## PALMD palmdelphin in Equus caballus [ENSECAP00000001109]

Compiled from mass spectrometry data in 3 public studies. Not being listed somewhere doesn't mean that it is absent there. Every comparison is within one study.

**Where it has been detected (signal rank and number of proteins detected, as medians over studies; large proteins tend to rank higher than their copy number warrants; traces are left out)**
- right ventricle — #810 of 4600 (1 study)
- left ventricle — #940 of 3600 (2 studies, 690 to 1200)
- left atrium — #1000 of 3100 (3 studies, 790 to 1800)
- right atrium — #1200 of 3900 (2 studies, 940 to 1500)